## Mus musculus Itpr1 Inositol 1,4,5-trisphosphate-gated calcium channel ITPR1 [P11881] (entries 1 to 161 of 322)

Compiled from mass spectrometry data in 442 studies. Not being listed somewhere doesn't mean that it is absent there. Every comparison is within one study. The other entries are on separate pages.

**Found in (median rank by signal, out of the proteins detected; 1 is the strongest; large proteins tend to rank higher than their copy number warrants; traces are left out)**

* Purkinje cells  #4 of 2600 (1 study)
* cerebellum  #110 of 3500 (12 studies, middle half 77 to 140)
* mesangial cells  #140 of 3500 (1 study)
* prefrontal cortex  #240 of 5600 (4 studies, 88 to 290)
* caudate putamen  #170 of 1500 (1 study)
* kidney (Mus musculus with Mouse kidney parvovirus)  #240 of 2100 (1 study)
* thalamus  #440 of 5200 (2 studies, 310 to 560)
* medial prefrontal cortex  #310 of 2400 (1 study)
* lung fibroblasts  #580 of 7100 (1 study)
* glomeruli  #690 of 9700 (1 study)
* MIN6 cells  #700 of 8300 (1 study)
* cortical astrocytes  #650 of 6500 (1 study)
* brain  #640 of 4400 (41 studies, middle half 170 to 1300)
* middle cerebral artery  #340 of 1100 (1 study)
* kidney glomerulus  #980 of 8800 (1 study)
* cerebral cortex  #740 of 5000 (13 studies, middle half 220 to 1300)
* fibroblasts  #990 of 7900 (1 study)
* intestinal smooth muscle  #350 of 960 (1 study)
* striatum  #790 of 4900 (10 studies, middle half 450 to 930)
* MH22a cells  #910 of 6300 (1 study)
* thoracic aorta  #760 of 4400 (2 studies, 560 to 970)
* aortic root  #570 of 2400 (1 study)
* Th2 cells  #990 of 7200 (2 studies, 830 to 1200)
* forebrain  #810 of 4700 (2 studies, 420 to 1200)
* lymph node T cells  #990 of 7000 (1 study)
* corpus callosum  #870 of 5100 (2 studies, 500 to 1200)
* MutuDC cells  #980 of 6400 (1 study)
* Th17 cells  #970 of 6000 (1 study)
* glomerular endothelial cells  #790 of 4000 (1 study)
* aorta  #790 of 4000 (4 studies, 660 to 1300)
* cortical GFP-negative cells  #860 of 3900 (2 studies, 250 to 1500)
* podocytes  #1000 of 5500 (2 studies, 480 to 1600)
* dentate gyrus  #960 of 4700 (1 study)
* frontal cortex  #1100 of 5400 (2 studies, 990 to 1200)
* ventral mesencephalon  #580 of 1500 (1 study)
* N9 microglia  #1200 of 6300 (1 study)
* liver endothelial cells  #980 of 4100 (1 study)
* bone marrow-derived macrophages  #1400 of 7800 (3 studies, 1300 to 3800)
* aortic arch  #690 of 1900 (2 studies, 460 to 920)
* spinal cord macrophages  #1400 of 8400 (1 study)
* small mesenteric artery  #520 of 1100 (1 study)
* spleen B cells  #1200 of 5900 (2 studies, 990 to 1500)
* metaphase II oocytes  #650 of 1600 (1 study)
* glomerulus  #1100 of 4100 (4 studies, 590 to 2500)
* B cells  #1300 of 6000 (3 studies, 790 to 1500)
* forebrain excitatory neurons  #1200 of 4700 (1 study)
* bone marrow inflammatory monocytes  #1400 of 6700 (1 study)
* kidney  #1200 of 4900 (24 studies, middle half 490 to 1800)
* superior mesenteric artery  #870 of 2400 (1 study)
* motor cortex  #830 of 2100 (1 study)
* cortical neurons  #1500 of 6500 (4 studies, 710 to 3900)
* hippocampus  #1200 of 4300 (40 studies, middle half 720 to 1700)
* hepatocytes  #1600 of 7100 (2 studies, 710 to 2400)
* kidney tubules  #1500 of 6100 (2 studies, 1300 to 1600)
* diaphragm  #1500 of 6100 (1 study)
* full-grown oocytes  #1100 of 3200 (2 studies, 1000 to 1100)
* nucleus accumbens  #800 of 1700 (4 studies, 480 to 1300)
* liver sinusoidal endothelial cells  #1600 of 6500 (1 study)
* MII oocytes  #1400 of 5200 (3 studies, 600 to 1400)
* cortico-hippocampal neurons  #1200 of 3800 (1 study)
* peritoneal mast cells  #1400 of 4700 (1 study)
* hippocampal CA pyramidal cell layer  #1200 of 3800 (1 study)
* primary neurons  #2000 of 9200 (1 study)
* peritoneal exudate cells  #1500 of 4700 (1 study)
* intestinal crypt (Paneth cell-enriched)  #670 of 1000 (1 study)
* subcutaneous adipose tissue  #2000 of 8700 (1 study)
* brain endothelial cells  #1400 of 4300 (5 studies, 810 to 1800)
* visceral adipose tissue  #2100 of 8700 (1 study)
* testis  #1800 of 6600 (6 studies, 150 to 3500)
* hepatoma cells  #2100 of 8600 (1 study)
* oocytes  #1400 of 3600 (4 studies, 1300 to 2200)
* thymus  #2000 of 7900 (2 studies, 760 to 3300)
* cerebral microvessels  #1100 of 2300 (1 study)
* brown adipose tissue  #1600 of 4600 (9 studies, middle half 1100 to 1900)
* ovary  #2000 of 6900 (2 studies, 1200 to 2700)
* activated CD4+ T cells  #1600 of 4600 (2 studies, 1000 to 2300)
* activated B cells  #2100 of 7800 (2 studies, 1800 to 2500)
* gonadal white adipocytes  #2100 of 7600 (1 study)
* bone marrow monocytes  #1600 of 4100 (1 study)
* 1-cell embryo  #1200 of 2500 (1 study)
* germinal vesicle oocytes  #1500 of 3800 (2 studies, 760 to 2300)
* kidney cortex  #1100 of 1800 (1 study)
* cortex  #1700 of 4200 (3 studies, 690 to 2900)
* spleen  #2200 of 7000 (10 studies, middle half 1600 to 2700)
* lung  #2000 of 6000 (14 studies, middle half 1600 to 2300)
* CGR8 cells  #2000 of 6000 (1 study)
* circle of Willis  #1700 of 4000 (1 study)
* NSC-34 cells  #2100 of 6300 (1 study)
* alveolar type 2 cells  #1600 of 3700 (1 study)
* muscle-tendon junction  #1600 of 3400 (1 study)
* cultured hippocampal neurons  #1800 of 4400 (1 study)
* bEnd.3 cells  #2000 of 5300 (2 studies, 1800 to 2100)
* naive CD4+ T cells  #1800 of 4200 (2 studies, 1500 to 2100)
* NIH-3T3 cells  #2200 of 6200 (2 studies, 1000 to 3300)
* T cells  #2200 of 6100 (3 studies, 1400 to 2800)
* stomach  #2500 of 7700 (3 studies, 1800 to 3000)
* Ba/F3 cells  #2100 of 5300 (2 studies)
* jejunum  #2500 of 7600 (2 studies, 1400 to 3700)
* cardiomyocytes  #1600 of 3200 (2 studies, 470 to 2800)
* late 1-cell embryo  #2200 of 5200 (2 studies, 2100 to 2200)
* dentate gyrus granule cell layer  #1800 of 3700 (1 study)
* large intestine  #2600 of 7300 (1 study)
* cardiac endothelial cells  #1400 of 2100 (1 study)
* late 2-cell embryo  #2200 of 5200 (2 studies, 2100 to 2300)
* small intestine  #2400 of 6000 (2 studies, 2200 to 2600)
* IMG microglial cells  #2800 of 7700 (2 studies, 2600 to 3000)
* 2-cell embryo  #1500 of 2200 (1 study)
* adipose tissue  #2600 of 6500 (1 study)
* bone marrow  #2800 of 7600 (2 studies, 2300 to 3300)
* 4-cell embryo  #2000 of 3600 (2 studies, 1400 to 2500)
* submandibular gland  #2000 of 3900 (1 study)
* immortalized bone marrow-derived macrophages  #2400 of 5100 (1 study)
* CD4+ T cells  #2800 of 7100 (5 studies, 1600 to 3900)
* pancreatic islets  #2900 of 7200 (4 studies, 620 to 3100)
* liver  #2500 of 5500 (49 studies, middle half 1600 to 3000)
* colon  #3100 of 8200 (4 studies, 2700 to 5800)
* hippocampal neurons  #3100 of 8000 (1 study)
* heart left ventricle  #2500 of 5100 (2 studies, 2400 to 2600)
* Y1 cells  #2000 of 3400 (1 study)
* sperm  #2400 of 4600 (2 studies, 2000 to 2700)
* γδT17 cells  #2700 of 6100 (1 study)
* Hepa 1-6 cells  #3100 of 7800 (1 study)
* embryo  #2600 of 5400 (2 studies, 1400 to 3900)
* ML-1 cells  #3000 of 7000 (1 study)
* blood progenitor cells  #3300 of 8300 (1 study)
* colon (Mus musculus with Citrobacter rodentium)  #2500 of 4700 (1 study)
* spermatogonia  #3100 of 7300 (1 study)
* right atrium  #2700 of 5500 (2 studies, 2600 to 2800)
* sublingual gland  #2300 of 3900 (1 study)
* E0771 cells  #2800 of 6000 (1 study)
* embryonic stem cells  #2700 of 5500 (8 studies, middle half 2400 to 3400)
* cardiac outflow tract  #2900 of 6200 (1 study)
* mixed forebrain culture  #2200 of 3300 (1 study)
* heart  #2600 of 4500 (8 studies, middle half 2400 to 2700)
* AML cells  #2900 of 5600 (1 study)
* mast cells  #3100 of 6600 (1 study)
* cytotoxic T cells  #3100 of 6700 (4 studies, 3000 to 3900)
* epididymal white adipose tissue  #2700 of 4800 (3 studies, 2400 to 3700)
* retina  #3300 of 7300 (1 study)
* mini-oocytes  #3100 of 6000 (1 study)
* gonadal adipose tissue  #3200 of 6400 (1 study)
* CD8+ T cells  #3400 of 6900 (8 studies, middle half 2300 to 3800)
* naive CD8+ T cells  #2800 of 4700 (2 studies, 2700 to 2800)
* pericytes  #2900 of 5000 (1 study)
* somites  #3600 of 7800 (1 study)
* preosteoclasts  #3000 of 5600 (1 study)
* MEF cells  #2900 of 5100 (1 study)
* subcutaneous white adipose tissue  #3500 of 7100 (2 studies, 3000 to 4000)
* anterior presomitic mesoderm  #3700 of 7800 (1 study)
* tendon  #2500 of 3600 (1 study)
* soleus muscle  #2700 of 4200 (1 study)
* lung tumor  #3100 of 5500 (1 study)
* cortical cultures (Mus musculus with Human alphaherpesvirus 1)  #2700 of 4100 (1 study)
* marginal zone B cells  #3000 of 4900 (1 study)
* midbrain  #3000 of 5100 (1 study)
* splenic marginal zone B cells  #3000 of 4900 (1 study)
* Hoxb8-derived neutrophils  #2700 of 3900 (1 study)
* lineage-negative bone marrow cells  #2700 of 4000 (1 study)
* left atrium  #3100 of 5300 (2 studies, 3100 to 3200)
* embryonic fibroblasts  #3700 of 7300 (8 studies, middle half 2700 to 4200)
* posterior presomitic mesoderm  #3900 of 7800 (1 study)